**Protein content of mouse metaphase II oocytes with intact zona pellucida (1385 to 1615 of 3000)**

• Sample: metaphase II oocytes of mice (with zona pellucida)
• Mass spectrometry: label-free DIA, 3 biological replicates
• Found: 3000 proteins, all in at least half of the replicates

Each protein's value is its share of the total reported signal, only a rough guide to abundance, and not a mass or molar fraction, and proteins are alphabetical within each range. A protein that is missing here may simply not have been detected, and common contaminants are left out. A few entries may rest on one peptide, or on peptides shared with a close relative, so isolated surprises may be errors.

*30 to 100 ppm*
• Abcf1 [Q6P542]
• Abhd11 [Q8K4F5]
• Acbd3 [Q8BMP6]
• Acly [Q91V92]
• Acot1/Acot6/Acot5/… [O55137]
• Adgrg1 [Q8K209]
• Adpgk [Q8VDL4]
• Akirin2 [B1AXD8]
• Alkbh5 [Q3TSG4]
• Ap1s1 [P61967]
• Apoa1 [Q00623]
• Arl6ip1 [Q9JKW0]
• Atic [Q9CWJ9]
• Atp1b1 [P14094]
• Atp4b [P50992]
• Atp6v0a1 [Q9Z1G4]
• Aven [Q9D9K3]
• Birc3 [O08863]
• Blmh [Q8R016]
• Bnip1 [Q6QD59]
• Bst2 [Q8R2Q8]
• Btrc [Q3ULA2]
• Cacfd1 [Q8BG21]
• Calcoco1 [Q8CGU1]
• Carnmt1 [Q80UY1]
• Ccdc124 [Q9D8X2]
• Cd2ap [Q9JLQ0]
• Cdc34b [A0A140T8I4]
• Cdt1 [Q8R4E9]
• Celf1 [P28659]
• Cept1 [Q8BGS7]
• Chchd2 [Q9D1L0]
• Cirbp [P60824]
• Ckap2 [Q3V1H1]
• Cks2 [P56390]
• Clptm1 [Q8VBZ3]
• Cobll1 [Q3UMF0]
• Cog5 [Q8C0L8]
• Cog7 [Q3UM29]
• Cops7b [Q8BV13]
• Coro1b [Q9WUM3]
• Cpeb1 [P70166]
• Cpne1 [Q8C166]
• Crabp2 [P22935]
• Csnk1a1 [Q8BK63]
• Csnk2a1 [Q60737]
• Ctnna1 [P26231]
• Ctsd [P18242]
• Czib [Q8BHG2]
• Dazl [Q64368]
• Dbnl [Q62418]
• Dclk2 [Q6PGN3]
• Dctpp1 [Q9QY93]
• Degs1 [O09005]
• Depdc7 [Q91WS7]
• Dnajc11 [Q5U458]
• Eefsec [Q9JHW4]
• Eif3d [O70194]
• Eif3e [P60229]
• Elavl1 [P70372]
• Eny2 [Q9JIX0]
• Eps8 [Q08509]
• Ern1 [Q9EQY0]
• Ezr [P26040]
• Fam98a [Q3TJZ6]
• Farsa [Q8C0C7]
• Fbxo30 [Q8BJL1]
• Fbxo7 [Q3U7U3]
• Fermt2 [Q8CIB5]
• Fip1l1 [Q9D824]
• Fkbp5 [Q64378]
• Focad [A2AKG8]
• Fut11 [Q8BHC9]
• Fyco1 [Q8VDC1]
• Gja1 [P23242]
• Glrx5 [Q80Y14]
• Gnb4 [P29387]
• Gng12 [Q9DAS9]
• Gorasp2 [Q99JX3]
• Gosr2 [O35166]
• Gsdma [Q9EST1]
• Haus5 [Q9D786]
• Hectd3 [Q3U487]
• Hgs [Q99LI8]
• Hid1 [Q8R1F6]
• Hip1r [Q9JKY5]
• Hmgb2 [P30681]
• Hnrnpc [Q9Z204]
• Hnrnpul2 [Q00PI9]
• Hook3 [Q8BUK6]
• Hspb1 [P14602]
• Htra2 [Q9JIY5]
• Impa2 [Q91UZ5]
• Itga6 [Q61739]
• Itpr1 [P11881]
• Kiaa2013 [Q91X21]
• Kif14 [L0N7N1]
• Kif20a [P97329]
• Kifc1 [Q9QWT9]
• Kpna3 [O35344]
• Kpna6 [O35345]
• Lamtor1 [Q9CQ22]
• Lars1 [Q8BMJ2]
• Ldhd [Q7TNG8]
• Lpcat1 [Q3TFD2]
• Macroh2a2/Macroh2a1 [Q8CCK0]
• Map2k2 [Q63932]
• Mark2 [Q05512]
• Mff [Q6PCP5]
• Mgat4a [Q812G0]
• Mob4 [Q6PEB6]
• Myo1c [Q9WTI7]
• Naa16 [Q9DBB4]
• Nat14 [Q8BVG8]
• Naxd [Q9CZ42]
• Nbr1 [P97432]
• Ncapg [E9PWG6]
• Ndc1 [Q8VCB1]
• Ndufb8 [Q9D6J5]
• Ndufs2 [Q91WD5]
• Ndufv1 [Q91YT0]
• Nomo1 [Q6GQT9]
• Nrdc [Q8BHG1]
• Nub1 [P54729]
• Nudcd2 [Q9CQ48]
• Nudt7 [Q99P30]
• Obox7 [Q4KL20]
• Ogt [Q8CGY8]
• Oosp3 [G5E8D7]
• Os9 [Q8K2C7]
• Osbp [Q3B7Z2]
• Ostf1 [Q62422]
• Pam16 [Q9CQV1]
• Pcid2 [Q8BFV2]
• Pcmt1 [P23506]
• Pdk3 [Q922H2]
• Pex14 [Q9R0A0]
• Pex3 [Q9QXY9]
• Pgrmc1 [O55022]
• Pigs [Q6PD26]
• Pik3cd [O35904]
• Pitpna [P53810]
• Pld3 [O35405]
• Ppm1a [P49443]
• Ppm1f [Q8CGA0]
• Ppme1 [Q8BVQ5]
• Ppp1ca [P62137]
• Ppp2r2d [Q925E7]
• Ppp4r1 [Q8K2V1]
• Prkaca [P05132]
• Prpf19 [Q99KP6]
• Prxl2a [Q9CYH2]
• Psmd7 [P26516]
• Psme3 [P61290]
• Pts [Q9R1Z7]
• Pttg1ip [Q8R143]
• Pygb [Q8CI94]
• Rab3d [P35276]
• Rab6a [P35279]
• Rabggta [Q9JHK4]
• Rae1 [Q8C570]
• Rbm14 [Q8C2Q3]
• Rbm38 [Q62176]
• Rbm8a [Q9CWZ3]
• Rnf141 [Q99MB7]
• Rpa2 [Q62193]
• Rpl39 [P62892]
• Rplp2 [P99027]
• Rps15 [P62843]
• Rtn3 [Q9ES97]
• Samhd1 [Q60710]
• Sdf2l1 [Q9ESP1]
• Sec24c [G3X972]
• Sephs2 [P97364]
• Serpinb6 [Q60854]
• Sf3a3 [Q9D554]
• Sfn [O70456]
• Sfpq [Q8VIJ6]
• Sfr1 [Q8BP27]
• Sil1 [Q9EPK6]
• Slc12a7 [Q9WVL3]
• Slc25a20 [Q9Z2Z6]
• Smc2 [Q8CG48]
• Smc4 [Q8CG47]
• Sms [P97355]
• Snrpb2 [Q9CQI7]
• Snx9 [Q91VH2]
• Spart [Q8R1X6]
• Srcin1 [Q9QWI6]
• Srpra [Q9DBG7]
• Stambp [Q9CQ26]
• Strap [Q9Z1Z2]
• Strip1 [Q8C079]
• Stxbp2 [Q64324]
• Syngr3 [Q8R191]
• Tbcb [Q9D1E6]
• Tcea1 [P10711]
• Timm50 [Q9D880]
• Tiparp [Q8C1B2]
• Tln1 [P26039]
• Tln2 [Q71LX4]
• Tm9sf4 [Q8BH24]
• Tmed4 [Q8R1V4]
• Tmem11 [Q8BK08]
• Tmem168 [Q91VX9]
• Tmem256 [Q5F285]
• Tmod3 [Q9JHJ0]
• Tmt1a3 [G3X9G9]
• Tnks1bp1 [P58871]
• Tom1l2 [Q5SRX1]
• Tpm3-rs7 [D3Z2H9]
• Tpx2 [A2APB8]
• Trappc5 [Q9CQA1]
• Ttc5 [Q99LG4]
• Txn [P10639]
• Ube2e1 [P52482]
• Ube3a [O08759]
• Ublcp1 [Q8BGR9]
• Ufc1 [Q9CR09]
• Use1 [Q9CQ56]
• Vars1 [Q9Z1Q9]
• Vps72 [Q62481]
• Wasf2 [Q8BH43]
• Wasl [Q91YD9]
• Wdr37 [Q8CBE3]
• Wee2 [Q66JT0]
• Wipi2 [Q80W47]
• Xpo1 [Q6P5F9]
• Ythdf3 [Q8BYK6]
• Zcchc8 [Q9CYA6]
• Zw10 [O54692]